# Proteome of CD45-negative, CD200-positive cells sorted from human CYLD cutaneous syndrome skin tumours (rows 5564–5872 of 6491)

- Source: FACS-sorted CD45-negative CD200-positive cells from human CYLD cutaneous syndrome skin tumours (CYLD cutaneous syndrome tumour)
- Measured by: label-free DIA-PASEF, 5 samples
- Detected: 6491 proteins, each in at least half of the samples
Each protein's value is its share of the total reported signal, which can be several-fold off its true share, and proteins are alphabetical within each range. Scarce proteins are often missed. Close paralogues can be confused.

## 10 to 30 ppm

| Gene name | Protein |
| --- | --- |
| A2ML1 | Alpha-2-macroglobulin-like protein 1 |
| AGFG2 | Arf-GAP domain and FG repeat-containing protein 2 |
| AMACR | Alpha-methylacyl-CoA racemase |
| ARIH2 | E3 ubiquitin-protein ligase ARIH2 |
| ARNT | Aryl hydrocarbon receptor nuclear translocator |
| ARNT2 | Aryl hydrocarbon receptor nuclear translocator 2 |
| ARSL | Arylsulfatase L |
| ATP7A | Copper-transporting ATPase 1 |
| ATR | Serine/threonine-protein kinase ATR |
| BAIAP2 | BAR/IMD domain-containing adapter protein 2 |
| BAIAP2L1 | BAR/IMD domain-containing adapter protein 2-like 1 |
| BCL6 | B-cell lymphoma 6 protein |
| BICRA | BRD4-interacting chromatin-remodeling complex-associated protein |
| BICRAL | BRD4-interacting chromatin-remodeling complex-associated protein-like |
| BID | BH3-interacting domain death agonist |
| BIRC6 | Dual E2 ubiquitin-conjugating enzyme/E3 ubiquitin-protein ligase BIRC6 |
| CAMK1D | Calcium/calmodulin-dependent protein kinase type 1D |
| CAPN7 | Calpain-7 |
| CAVIN2 | Caveolae-associated protein 2 |
| CBX2 | Chromobox protein homolog 2 |
| CCDC50 | Coiled-coil domain-containing protein 50 |
| CCDC88C | Protein Daple |
| CCDC91 | Coiled-coil domain-containing protein 91 |
| CEP192 | Centrosomal protein of 192 kDa |
| CEP68 | Centrosomal protein of 68 kDa |
| CHUK | Inhibitor of nuclear factor kappa-B kinase subunit alpha |
| CNRIP1 | CB1 cannabinoid receptor-interacting protein 1 |
| CRABP2 | Cellular retinoic acid-binding protein 2 |
| CYFIP2 | Cytoplasmic FMR1-interacting protein 2 |
| CYGB | Cytoglobin |
| DPH2 | 2-(3-amino-3-carboxypropyl)histidine synthase subunit 2 |
| DTX3 | Probable E3 ubiquitin-protein ligase DTX3 |
| DTX3L | E3 ubiquitin-protein ligase DTX3L |
| ELL | RNA polymerase II elongation factor ELL |
| ERGIC3 | Endoplasmic reticulum-Golgi intermediate compartment protein 3 |
| FADS2 | Acyl-CoA 6-desaturase |
| FAM168A | Protein FAM168A |
| FAM177A1 | Protein FAM177A1 |
| FAM185A | Protein FAM185A |
| FAM76B | Protein FAM76B |
| FAT1 | Protocadherin Fat 1 |
| FBXO11 | F-box only protein 11 |
| FBXO6 | F-box only protein 6 |
| GGA2 | ADP-ribosylation factor-binding protein GGA2 |
| GPAT4 | Glycerol-3-phosphate acyltransferase 4 |
| GSDME | Gasdermin-E |
| GTF2H1 | General transcription factor IIH subunit 1 |
| HECTD1 | E3 ubiquitin-protein ligase HECTD1 |
| HIRA | Protein HIRA |
| IFT22 | Intraflagellar transport protein 22 homolog |
| IFT46 | Intraflagellar transport protein 46 homolog |
| IFT88 | Intraflagellar transport protein 88 homolog |
| INIP | SOSS complex subunit C |
| INPP5K | Inositol polyphosphate 5-phosphatase K |
| ITGA1 | Integrin alpha-1 |
| ITPKC | Inositol-trisphosphate 3-kinase C |
| JADE2 | E3 ubiquitin-protein ligase Jade-2 |
| JUNB | Transcription factor JunB |
| KBTBD4 | Kelch repeat and BTB domain-containing protein 4 |
| KBTBD6 | Kelch repeat and BTB domain-containing protein 6 |
| KDM4A | Lysine-specific demethylase 4A |
| KXD1 | KxDL motif-containing protein 1 |
| LARP6 | La-related protein 6 |
| LCA5 | Lebercilin |
| LRRC14 | Leucine-rich repeat-containing protein 14 |
| MAN1A2 | Mannosyl-oligosaccharide 1,2-alpha-mannosidase IB |
| MBTD1 | MBT domain-containing protein 1 |
| MCRIP1 | Mapk-regulated corepressor-interacting protein 1 |
| MED13 | Mediator of RNA polymerase II transcription subunit 13 |
| MTERF1 | Transcription termination factor 1, mitochondrial |
| NAA20 | N-alpha-acetyltransferase 20 |
| NAIF1 | Nuclear apoptosis-inducing factor 1 |
| NEDD4L | E3 ubiquitin-protein ligase NEDD4-like |
| NEIL2 | Endonuclease 8-like 2 |
| NOM1 | Nucleolar MIF4G domain-containing protein 1 |
| NUDT1 | Oxidized purine nucleoside triphosphate hydrolase |
| NVL | Nuclear valosin-containing protein-like |
| PARP9 | Protein mono-ADP-ribosyltransferase PARP9 |
| PAXIP1 | PAX-interacting protein 1 |
| PDCD7 | Programmed cell death protein 7 |
| PDCL | Phosducin-like protein |
| PDPK1 | 3-phosphoinositide-dependent protein kinase 1 |
| PIGN | GPI ethanolamine phosphate transferase 1 |
| PPIP5K2 | Inositol hexakisphosphate and diphosphoinositol-pentakisphosphate kinase 2 |
| PPM1H | Protein phosphatase 1H |
| PRDM11 | PR domain-containing protein 11 |
| PTCD1 | Pentatricopeptide repeat-containing protein 1, mitochondrial |
| RABGEF1 | Rab5 GDP/GTP exchange factor |
| RAD17 | Cell cycle checkpoint protein RAD17 |
| RBM23 | Probable RNA-binding protein 23 |
| RIMOC1 | RAB7A-interacting MON1-CCZ1 complex subunit 1 |
| RNF216 | E3 ubiquitin-protein ligase RNF216 |
| SBNO1 | Protein strawberry notch homolog 1 |
| SDF2L1 | Stromal cell-derived factor 2-like protein 1 |
| SEMA5A | Semaphorin-5A |
| SH3RF2 | E3 ubiquitin-protein ligase SH3RF2 |
| SIK3 | Serine/threonine-protein kinase SIK3 |
| SMARCD3 | SWI/SNF-related matrix-associated actin-dependent regulator of chromatin subfamily D member 3 |
| SMC2 | Structural maintenance of chromosomes protein 2 |
| SNAI2 | Zinc finger protein SNAI2 |
| STON1 | Stonin-1 |
| SUZ12 | Polycomb protein SUZ12 |
| TBC1D10B | TBC1 domain family member 10B |
| TECPR2 | Tectonin beta-propeller repeat-containing protein 2 |
| TEFM | Transcription elongation factor, mitochondrial |
| TGOLN2 | Trans-Golgi network integral membrane protein 2 |
| TIMM17A | Mitochondrial import inner membrane translocase subunit Tim17-A |
| TINAGL1 | Tubulointerstitial nephritis antigen-like |
| TINF2 | TERF1-interacting nuclear factor 2 |
| TMEM161A | Transmembrane protein 161A |
| TMEM259 | Membralin |
| TNRC6B | Trinucleotide repeat-containing gene 6B protein |
| TOMM7 | Mitochondrial import receptor subunit TOM7 homolog |
| TRIM5 | Tripartite motif-containing protein 5 |
| TRMU | Mitochondrial tRNA-specific 2-thiouridylase 1 |
| TSC1 | Hamartin |
| TTI1 | TELO2-interacting protein 1 homolog |
| TUBGCP4 | Gamma-tubulin complex component 4 |
| UBTD2/UBTD1 | Ubiquitin domain-containing protein 2 |
| URI1 | Unconventional prefoldin RPB5 interactor 1 |
| USF2 | Upstream stimulatory factor 2 |
| UTP23 | rRNA-processing protein UTP23 homolog |
| WDR35 | WD repeat-containing protein 35 |
| WDR6 | tRNA (34-2'-O)-methyltransferase regulator WDR6 |
| WDTC1 | WD and tetratricopeptide repeats protein 1 |
| WRN | Bifunctional 3'-5' exonuclease/ATP-dependent helicase WRN |
| WTIP | Wilms tumor protein 1-interacting protein |
| YPEL5 | Protein yippee-like 5 |
| ZBED1 | E3 SUMO-protein ligase ZBED1 |
| ZBTB14 | Zinc finger and BTB domain-containing protein 14 |
| ZBTB40 | Zinc finger and BTB domain-containing protein 40 |
| ZCCHC3 | Zinc finger CCHC domain-containing protein 3 |
| ZFP37 | Zinc finger protein 37 homolog |
| ZNF189 | Zinc finger protein 189 |
| ZNF521 | Zinc finger protein 521 |

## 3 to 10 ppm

| Gene | Protein name |
| --- | --- |
| AMPD3 | AMP deaminase 3 |
| ANXA8L1 | Annexin A8-like protein 1 |
| APCS | Serum amyloid P-component |
| ARHGAP42 | Rho GTPase-activating protein 42 |
| ARHGEF17 | Rho guanine nucleotide exchange factor 17 |
| ARID4A | AT-rich interactive domain-containing protein 4A |
| ARL10 | ADP-ribosylation factor-like protein 10 |
| ARRDC1 | Arrestin domain-containing protein 1 |
| ASAP1 | Arf-GAP with SH3 domain, ANK repeat and PH domain-containing protein 1 |
| ATG16L1 | Autophagy-related protein 16-1 |
| ATG9A | Autophagy-related protein 9A |
| AUP1 | Lipid droplet-regulating VLDL assembly factor AUP1 |
| BAD | Bcl2-associated agonist of cell death |
| BAG4 | BAG family molecular chaperone regulator 4 |
| BEND3 | BEN domain-containing protein 3 |
| BLTP1 | Bridge-like lipid transfer protein family member 1 |
| CASP2 | Caspase-2 |
| CDC27 | Cell division cycle protein 27 homolog |
| CDH13 | Cadherin-13 |
| CDKN1B | Cyclin-dependent kinase inhibitor 1B |
| CEP131 | Centrosomal protein of 131 kDa |
| CEP164 | Centrosomal protein of 164 kDa |
| CEP57 | Centrosomal protein of 57 kDa |
| CHD9 | Chromodomain-helicase-DNA-binding protein 9 |
| CHMP4A | Charged multivesicular body protein 4a |
| CHTF18 | Chromosome transmission fidelity protein 18 homolog |
| CNNM4 | Metal transporter CNNM4 |
| CORO2A | Coronin-2A |
| CRYZL1 | Quinone oxidoreductase-like protein 1 |
| CTSF | Cathepsin F |
| CTU2 | Cytoplasmic tRNA 2-thiolation protein 2 |
| CUX1 | Homeobox protein cut-like 1 |
| DENND3 | DENN domain-containing protein 3 |
| DHX58 | ATP-dependent RNA helicase DHX58 |
| DNAJC1 | DnaJ homolog subfamily C member 1 |
| DNAJC14 | DnaJ homolog subfamily C member 14 |
| DNAJC21 | DnaJ homolog subfamily C member 21 |
| DOCK6 | Dedicator of cytokinesis protein 6 |
| DTNBP1 | Dysbindin |
| EFNB1 | Ephrin-B1 |
| EHBP1 | EH domain-binding protein 1 |
| EIF2AK4 | eIF-2-alpha kinase GCN2 |
| EPN2 | Epsin-2 |
| EXOC3L4 | Exocyst complex component 3-like protein 4 |
| F5 | Coagulation factor V |
| FBXW5 | F-box/WD repeat-containing protein 5 |
| FGD5 | FYVE, RhoGEF and PH domain-containing protein 5 |
| FGGY | FGGY carbohydrate kinase domain-containing protein |
| FPGS | Folylpolyglutamate synthase, mitochondrial |
| GABPB1 | GA-binding protein subunit beta-1 |
| GASK1B | Golgi-associated kinase 1B |
| GDPD1 | Lysophospholipase D GDPD1 |
| GIMAP1 | GTPase IMAP family member 1 |
| GIPC1 | PDZ domain-containing protein GIPC1 |
| GLRX | Glutaredoxin-1 |
| GLUL | Glutamine synthetase |
| GNPAT | Dihydroxyacetone phosphate acyltransferase |
| GRHL1 | Grainyhead-like protein 1 homolog |
| GTF2E2 | Transcription initiation factor IIE subunit beta |
| HCFC2 | Host cell factor 2 |
| HDAC4 | Histone deacetylase 4 |
| HELZ | Probable helicase with zinc finger domain |
| HLA-DRB1 | HLA class II histocompatibility antigen, DRB1 beta chain |
| HMGCS1 | Hydroxymethylglutaryl-CoA synthase, cytoplasmic |
| HPS6 | BLOC-2 complex member HPS6 |
| INPP5B | Type II inositol 1,4,5-trisphosphate 5-phosphatase |
| IP6K1 | Inositol hexakisphosphate kinase 1 |
| IPO11 | Importin-11 |
| ISG15 | Ubiquitin-like protein ISG15 |
| ITM2A | Integral membrane protein 2A |
| JMY | Junction-mediating and -regulatory protein |
| KIN | DNA/RNA-binding protein KIN17 |
| KRT79 | Keratin, type II cytoskeletal 79 |
| LARP4 | La-related protein 4 |
| LMO4 | LIM domain transcription factor LMO4 |
| LPCAT4 | Lysophospholipid acyltransferase LPCAT4 |
| LRIG1 | Leucine-rich repeats and immunoglobulin-like domains protein 1 |
| MAFG | Transcription factor MafG |
| MALSU1 | Mitochondrial assembly of ribosomal large subunit protein 1 |
| MANBA | Beta-mannosidase |
| MAP2K7 | Dual specificity mitogen-activated protein kinase kinase 7 |
| MARF1 | Meiosis regulator and mRNA stability factor 1 |
| MEX3A | RNA-binding protein MEX3A |
| Mgu | Uroporphyrinogen-III synthase |
| MICALL2 | MICAL-like protein 2 |
| MIER1 | Mesoderm induction early response protein 1 |
| MOB3A | MOB kinase activator 3A |
| MSL3 | MSL complex subunit 3 |
| MTFP1 | Mitochondrial fission process protein 1 |
| MTSS2 | Protein MTSS 2 |
| NAB1 | NGFI-A-binding protein 1 |
| NADSYN1 | Glutamine-dependent NAD(+) synthetase |
| NDE1 | Nuclear distribution protein nudE homolog 1 |
| NEDD4 | E3 ubiquitin-protein ligase NEDD4 |
| NEO1 | Neogenin |
| NGRN | Neugrin |
| ORMDL2 | ORM1-like protein 2 |
| PABIR1 | PPP2R1A-PPP2R2A-interacting phosphatase regulator 1 |
| PAWR | PRKC apoptosis WT1 regulator protein |
| PCMTD2 | Protein-L-isoaspartate O-methyltransferase domain-containing protein 2 |
| PDZD2 | PDZ domain-containing protein 2 |
| PFDN6 | Prefoldin subunit 6 |
| PLEKHM2 | Pleckstrin homology domain-containing family M member 2 |
| PPP1R2 | Protein phosphatase inhibitor 2 |
| PRKAB1 | 5'-AMP-activated protein kinase subunit beta-1 |
| PRKCA | Protein kinase C alpha type |
| PRMT9 | Protein arginine N-methyltransferase 9 |
| PSME4 | Proteasome activator complex subunit 4 |
| PTPN9 | Tyrosine-protein phosphatase non-receptor type 9 |
| RAB7B | Ras-related protein Rab-7b |
| RABL2A | Rab-like protein 2A |
| RAD54L2 | Helicase ARIP4 |
| REEP3 | Receptor expression-enhancing protein 3 |
| RFX2 | DNA-binding protein RFX2 |
| RFX3 | Transcription factor RFX3 |
| RNGTT | mRNA-capping enzyme |
| RPUSD3 | Mitochondrial mRNA pseudouridine synthase RPUSD3 |
| RPUSD4 | Pseudouridylate synthase RPUSD4, mitochondrial |
| RSAD1 | Radical S-adenosyl methionine domain-containing protein 1, mitochondrial |
| SDE2 | Splicing regulator SDE2 |
| SDK1 | Protein sidekick-1 |
| SH2B1 | SH2B adapter protein 1 |
| SIL1 | Nucleotide exchange factor SIL1 |
| SLC1A5 | Neutral amino acid transporter B(0) |
| SLC25A42 | Mitochondrial coenzyme A transporter SLC25A42 |
| SLC38A10 | Solute carrier family 38 member 10 |
| SLC7A1 | High affinity cationic amino acid transporter 1 |
| SMARCAD1 | SWI/SNF-related matrix-associated actin-dependent regulator of chromatin subfamily A containing DEAD/H box 1 |
| SMPDL3B | Acid sphingomyelinase-like phosphodiesterase 3b |
| SNX21 | Sorting nexin-21 |
| SOAT1 | Sterol O-acyltransferase 1 |
| SPARCL1 | SPARC-like protein 1 |
| ST7 | Suppressor of tumorigenicity 7 protein |
| STARD5 | StAR-related lipid transfer protein 5 |
| SUPT7L | STAGA complex 65 subunit gamma |
| SYAP1 | Synapse-associated protein 1 |
| SYNRG | Synergin gamma |
| TARS3 | Threonine--tRNA ligase 2, cytoplasmic |
| TBC1D7 | TBC1 domain family member 7 |
| TCEA3 | Transcription elongation factor A protein 3 |
| TEKTL1 | Tektin-like protein 1 |
| TNRC6C | Trinucleotide repeat-containing gene 6C protein |
| TOP3A | DNA topoisomerase 3-alpha |
| TPBG | Trophoblast glycoprotein |
| TRAF3IP2 | E3 ubiquitin ligase TRAF3IP2 |
| TRAPPC10 | Trafficking protein particle complex subunit 10 |
| TRIM65 | E3 ubiquitin-protein ligase TRIM65 |
| TRIT1 | tRNA dimethylallyltransferase |
| TSR2 | Pre-rRNA-processing protein TSR2 homolog |
| TTC27 | Tetratricopeptide repeat protein 27 |
| TXNL4A | Thioredoxin-like protein 4A |
| UBR3 | E3 ubiquitin-protein ligase UBR3 |
| URGCP | Up-regulator of cell proliferation |
| USF1 | Upstream stimulatory factor 1 |
| USP22 | Ubiquitin carboxyl-terminal hydrolase 22 |
| USP31 | Ubiquitin carboxyl-terminal hydrolase 31 |
| WDFY3 | WD repeat and FYVE domain-containing protein 3 |
| WDR7 | WD repeat-containing protein 7 |
| XRCC4 | DNA repair protein XRCC4 |
| ZER1 | Protein zer-1 homolog |
| ZFYVE19 | Abscission/NoCut checkpoint regulator |
| ZHX1 | Zinc fingers and homeoboxes protein 1 |
| ZMIZ2 | Zinc finger MIZ domain-containing protein 2 |
| ZNF397 | Zinc finger protein 397 |
| ZNF436 | Zinc finger protein 436 |
| ZNF451 | E3 SUMO-protein ligase ZNF451 |
| ZNF532 | Zinc finger protein 532 |
| ZNF581 | Zinc finger protein 581 |
| ZNF589 | Zinc finger protein 589 |
| ZNF644 | Zinc finger protein 644 |
| ZNF827 | Zinc finger protein 827 |
| ZNFX1 | NFX1-type zinc finger-containing protein 1 |
| ZSCAN25 | Zinc finger and SCAN domain-containing protein 25 |
| ZSCAN31 | Zinc finger and SCAN domain-containing protein 31 |